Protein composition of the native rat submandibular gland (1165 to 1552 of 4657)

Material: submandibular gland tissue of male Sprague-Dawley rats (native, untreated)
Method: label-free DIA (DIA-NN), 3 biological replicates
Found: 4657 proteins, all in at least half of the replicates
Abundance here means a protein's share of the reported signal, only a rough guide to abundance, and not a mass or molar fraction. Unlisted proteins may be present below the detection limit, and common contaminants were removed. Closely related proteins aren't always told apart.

1165. Aldh4a1; 120 ppm
1166. Afm; 120 ppm
1167. Psmd3; 120 ppm
1168. Anxa7; 120 ppm
1169. Lypla1; 120 ppm
1170. Cdk5rap3; 120 ppm
1171. Eif2s1; 120 ppm
1172. Ptgfrn; 120 ppm
1173. Nap1l1; 120 ppm
1174. Nt5e; 120 ppm
1175. Cask; 120 ppm
1176. Ufc1; 120 ppm
1177. Ufd1; 120 ppm
1178. Caprin1; 120 ppm
1179. Eif6; 120 ppm
1180. Lypla2; 120 ppm
1181. Lpp; 120 ppm
1182. Tmem109; 120 ppm
1183. Sec16a; 120 ppm
1184. Vps29; 110 ppm
1185. Hprt1; 110 ppm
1186. Bag3; 110 ppm
1187. Snx2; 110 ppm
1188. Adss2; 110 ppm
1189. Dhtkd1; 110 ppm
1190. Map4; 110 ppm
1191. Acbd3; 110 ppm
1192. Gpd2; 110 ppm
1193. Sh3bgrl2; 110 ppm
1194. Ranbp1; 110 ppm
1195. Hbs1l; 110 ppm
1196. Bub3; 110 ppm
1197. Echdc3; 110 ppm
1198. Pigr; 110 ppm
1199. Pof1b; 110 ppm
1200. Comt; 110 ppm
1201. Susd2; 110 ppm
1202. Psmd2; 110 ppm
1203. Sumo3; 110 ppm
1204. Fam114a1; 110 ppm
1205. Cstf2; 110 ppm
1206. Gda; 110 ppm
1207. Lsm7; 110 ppm
1208. Dhx9; 110 ppm
1209. Snrnp200; 110 ppm
1210. Pdcd4; 110 ppm
1211. Cdv3; 110 ppm
1212. Scrib; 110 ppm
1213. Bag1; 110 ppm
1214. Gpx4; 110 ppm
1215. Cavin2; 110 ppm
1216. Marcks; 110 ppm
1217. Sdc4; 110 ppm
1218. Asph; 110 ppm
1219. Ap3s1; 110 ppm
1220. Hexa; 110 ppm
1221. Ermp1; 110 ppm
1222. Ap1g2; 110 ppm
1223. P20762, Ig gamma-2C chain C region; 110 ppm
1224. Usp14; 110 ppm
1225. M6pr; 110 ppm
1226. Atp13a1; 110 ppm
1227. Snx5; 110 ppm
1228. Pdlim5; 110 ppm
1229. Nln; 110 ppm
1230. Aldh5a1; 110 ppm
1231. Dnm1l; 110 ppm
1232. Cbx1; 110 ppm
1233. Rab11b; 110 ppm
1234. Ddrgk1; 110 ppm
1235. Pkp2; 110 ppm
1236. Hmgn5; 110 ppm
1237. U2af2; 110 ppm
1238. Fgr; 110 ppm
1239. Nedd8; 110 ppm
1240. Eif2a; 110 ppm
1241. Rbm14; 110 ppm
1242. Atp1b3; 110 ppm
1243. Casd1; 110 ppm
1244. Cisd2; 110 ppm
1245. Yipf2; 110 ppm
1246. Numb; 110 ppm
1247. Ndufb4; 110 ppm
1248. Abcb6; 110 ppm
1249. Farp2; 110 ppm
1250. Psma5; 110 ppm
1251. Ndrg3; 110 ppm
1252. Tubb2b; 110 ppm
1253. Ank3; 110 ppm
1254. Prnp; 110 ppm
1255. Clic1; 110 ppm
1256. Ncald; 110 ppm
1257. Cgnl1; 110 ppm
1258. Tmem43; 110 ppm
1259. P2rx4; 110 ppm
1260. Rab7a; 110 ppm
1261. Gsta4; 110 ppm
1262. Lmf1; 100 ppm
1263. Ncln; 100 ppm
1264. Hmgn3; 100 ppm
1265. Lmo7; 100 ppm
1266. Mapk3; 100 ppm
1267. Vps35; 100 ppm
1268. Eml1; 100 ppm
1269. Sqor; 100 ppm
1270. Serpinb9; 100 ppm
1271. Wasf2; 100 ppm
1272. Golim4; 100 ppm
1273. Hyi; 100 ppm
1274. Cndp2; 100 ppm
1275. Ptbp3; 100 ppm
1276. Tinagl1; 100 ppm
1277. Cobll1; 100 ppm
1278. Ilf3; 100 ppm
1279. Rer1; 100 ppm
1280. Oplah; 100 ppm
1281. Lxn; 100 ppm
1282. Cdc37; 100 ppm
1283. Ap2m1; 100 ppm
1284. Fam120a; 100 ppm
1285. Prkacb; 100 ppm
1286. Ca12; 100 ppm
1287. Cdc5l; 100 ppm
1288. Arpc4; 100 ppm
1289. Adipoq; 100 ppm
1290. Cct8; 100 ppm
1291. Spcs1; 100 ppm
1292. Acin1; 100 ppm
1293. Adhfe1; 100 ppm
1294. Ncstn; 100 ppm
1295. F13a1; 100 ppm
1296. AABR07044383.1; 100 ppm
1297. Plxnb2; 100 ppm
1298. Hars1; 100 ppm
1299. Eif4ebp1; 100 ppm
1300. C1galt1; 100 ppm
1301. Lgals7; 100 ppm
1302. Scfd1; 100 ppm
1303. Ndufb7; 100 ppm
1304. Slc39a7; 100 ppm
1305. Ctsc; 100 ppm
1306. Snrpa1; 100 ppm
1307. Otub1; 100 ppm
1308. Mcee; 100 ppm
1309. Cast; 100 ppm
1310. Dhrs11; 99 ppm
1311. Nhlrc2; 99 ppm
1312. Gss; 99 ppm
1313. Atp5pb; 99 ppm
1314. Plin3; 99 ppm
1315. Hnrnpa0; 99 ppm
1316. Alad; 99 ppm
1317. Hebp1; 99 ppm
1318. Ostf1; 99 ppm
1319. Rpl22l1; 99 ppm
1320. Fkbp4; 99 ppm
1321. Fubp3; 99 ppm
1322. Naga; 99 ppm
1323. Psmb1; 99 ppm
1324. U2af1; 98 ppm
1325. Hdac2; 98 ppm
1326. Fn3krp; 98 ppm
1327. Srp19; 98 ppm
1328. Impa1; 98 ppm
1329. Usp9x; 98 ppm
1330. Vtn; 98 ppm
1331. Copg2; 98 ppm
1332. Ehhadh; 98 ppm
1333. Mpi; 98 ppm
1334. Hnrnph1; 98 ppm
1335. Os9; 98 ppm
1336. Cacybp; 97 ppm
1337. Yipf5; 97 ppm
1338. Glrx; 97 ppm
1339. Dync1li1; 97 ppm
1340. Hnrnpul2; 96 ppm
1341. Scamp3; 96 ppm
1342. Ehd1; 96 ppm
1343. Tes; 96 ppm
1344. P16391, RT1 class I histocompatibility antigen, AA alpha chain; 96 ppm
1345. Stmn1; 96 ppm
1346. Eif3e; 96 ppm
1347. Galk2; 96 ppm
1348. Bsg; 96 ppm
1349. Ralgapa1; 96 ppm
1350. Chst9; 96 ppm
1351. Qsox2; 96 ppm
1352. Rbm8a; 96 ppm
1353. Adrm1; 95 ppm
1354. Paics; 95 ppm
1355. Get3; 95 ppm
1356. Akr1a1; 95 ppm
1357. Pgrmc1; 95 ppm
1358. Septin2; 95 ppm
1359. Eml2; 95 ppm
1360. Gmds; 95 ppm
1361. Tmem165; 95 ppm
1362. Anxa2; 95 ppm
1363. ENSRNOG00000064589; 95 ppm
1364. RT1-A1; 94 ppm
1365. Ccdc25; 94 ppm
1366. Ugp2; 94 ppm
1367. Sae1; 94 ppm
1368. Dynll1; 94 ppm
1369. Akr1c15; 94 ppm
1370. Vps26a; 94 ppm
1371. Rtn4; 94 ppm
1372. Skic2; 94 ppm
1373. Eif5b; 94 ppm
1374. Cct5; 94 ppm
1375. Fam98b; 94 ppm
1376. Trim29; 94 ppm
1377. Gbf1; 94 ppm
1378. Sec24a; 93 ppm
1379. Serpinb5; 93 ppm
1380. Kng1; 93 ppm
1381. Suclg2; 93 ppm
1382. Ndufb8; 93 ppm
1383. Cog3; 93 ppm
1384. Clic4; 93 ppm
1385. Fam3b; 93 ppm
1386. Gopc; 93 ppm
1387. Slc4a1; 93 ppm
1388. Matr3; 93 ppm
1389. Pacs1; 93 ppm
1390. Smgc; 93 ppm
1391. Necap1; 93 ppm
1392. Washc1; 93 ppm
1393. Tomm40; 92 ppm
1394. Xpnpep1; 92 ppm
1395. Phb1; 92 ppm
1396. Emc1; 92 ppm
1397. Cyb5r3; 92 ppm
1398. Hspa13; 92 ppm
1399. Ap3d1; 92 ppm
1400. Sort1; 92 ppm
1401. Rab1b; 92 ppm
1402. Agrn; 92 ppm
1403. Afdn; 91 ppm
1404. Oxr1; 91 ppm
1405. Slc35b2; 91 ppm
1406. Ap1m1; 91 ppm
1407. Nme1; 91 ppm
1408. Npepl1; 91 ppm
1409. Bin1; 91 ppm
1410. Glb1; 90 ppm
1411. Klhdc7a; 90 ppm
1412. Sgta; 90 ppm
1413. Acad9; 90 ppm
1414. Rangap1; 90 ppm
1415. Dcxr; 90 ppm
1416. Gar1; 90 ppm
1417. Gstp1; 90 ppm
1418. Kgd4; 89 ppm
1419. Raly; 89 ppm
1420. Csde1; 89 ppm
1421. Uba2; 89 ppm
1422. Mrc2; 89 ppm
1423. Larp4; 89 ppm
1424. Naxd; 89 ppm
1425. Reep5; 89 ppm
1426. Rab21; 89 ppm
1427. Dhx15; 89 ppm
1428. Septin9; 88 ppm
1429. Ncor1; 88 ppm
1430. Prkar2b; 88 ppm
1431. Ddx6; 88 ppm
1432. Ist1; 88 ppm
1433. Gm2a; 88 ppm
1434. Tln2; 88 ppm
1435. Syvn1; 88 ppm
1436. Ppp5c; 88 ppm
1437. Jchain; 88 ppm
1438. Slc22a3; 88 ppm
1439. Col6a6; 87 ppm
1440. Nbas; 87 ppm
1441. Snx12; 87 ppm
1442. Psmb4; 87 ppm
1443. Hsd17b4; 87 ppm
1444. Suox; 87 ppm
1445. Surf1; 87 ppm
1446. Gga1; 87 ppm
1447. Jpt2; 87 ppm
1448. Src; 87 ppm
1449. Rbms1; 87 ppm
1450. Gmps; 87 ppm
1451. Bzw1; 87 ppm
1452. Fndc3a; 87 ppm
1453. Bphl; 87 ppm
1454. Sfxn1; 87 ppm
1455. Psmd4; 87 ppm
1456. Rps6ka1; 87 ppm
1457. Agl; 86 ppm
1458. Adi1; 86 ppm
1459. Arfgef2; 86 ppm
1460. Usp15; 86 ppm
1461. Arhgap1; 86 ppm
1462. Aimp2; 86 ppm
1463. Lrba; 86 ppm
1464. Lgals9; 86 ppm
1465. Mon2; 86 ppm
1466. Ilf2; 86 ppm
1467. Crk; 86 ppm
1468. Bpnt2; 85 ppm
1469. Aldh3a2; 85 ppm
1470. Pqbp1; 85 ppm
1471. Slc25a1; 85 ppm
1472. Psmb10; 85 ppm
1473. Itga3; 85 ppm
1474. Tnks1bp1; 85 ppm
1475. Gigyf2; 85 ppm
1476. Golga5; 85 ppm
1477. Qrsl1; 85 ppm
1478. Dsc2; 84 ppm
1479. Vapb; 84 ppm
1480. Mt-co1; 84 ppm
1481. Dctn1; 84 ppm
1482. Sec23a; 84 ppm
1483. Psmc3; 84 ppm
1484. Psmf1; 84 ppm
1485. Safb; 84 ppm
1486. Mien1; 83 ppm
1487. Fam98a; 83 ppm
1488. Eif2b5; 83 ppm
1489. Tmod3; 83 ppm
1490. Acat2; 83 ppm
1491. Psmd1; 83 ppm
1492. Glg1; 83 ppm
1493. Csnk1a1; 83 ppm
1494. Nap1l4; 83 ppm
1495. Sarnp; 83 ppm
1496. Gpt2; 83 ppm
1497. Rab6a; 83 ppm
1498. Apool; 83 ppm
1499. Arf5; 83 ppm
1500. Cxadr; 83 ppm
1501. Dad1; 83 ppm
1502. Strap; 83 ppm
1503. Septin6; 82 ppm
1504. Srsf6; 82 ppm
1505. Atxn2l; 82 ppm
1506. Atox1; 82 ppm
1507. Coro7; 82 ppm
1508. Gak; 82 ppm
1509. Fah; 82 ppm
1510. Mob4; 82 ppm
1511. Dap; 82 ppm
1512. Atp7b; 82 ppm
1513. Cyb5a; 82 ppm
1514. Akr1b8; 82 ppm
1515. C2cd5; 82 ppm
1516. Sf3a1; 82 ppm
1517. Swap70; 82 ppm
1518. Ndufb5; 81 ppm
1519. Cfb; 81 ppm
1520. Gpx3; 81 ppm
1521. Focad; 81 ppm
1522. Cep164; 81 ppm
1523. Orm1; 81 ppm
1524. Ano1; 81 ppm
1525. Puf60; 81 ppm
1526. Dhrs2; 81 ppm
1527. Cldn4; 81 ppm
1528. Tbc1d4; 80 ppm
1529. Fermt2; 80 ppm
1530. Manba; 80 ppm
1531. Cct7; 80 ppm
1532. Bpifb2; 80 ppm
1533. Por; 80 ppm
1534. RT1-Bb; 80 ppm
1535. Vta1; 80 ppm
1536. Arpp19; 80 ppm
1537. Tpm3; 80 ppm
1538. Ppih; 80 ppm
1539. Nmral1; 80 ppm
1540. Paip1; 80 ppm
1541. Ces1d; 80 ppm
1542. Nxpe1; 80 ppm
1543. Chmp5; 80 ppm
1544. Rad21; 79 ppm
1545. Magoh; 79 ppm
1546. Qdpr; 79 ppm
1547. Yipf3; 79 ppm
1548. Tpd52l1; 79 ppm
1549. Selenoo; 79 ppm
1550. Gbe1; 79 ppm
1551. Tpr; 79 ppm
1552. Rab27b; 79 ppm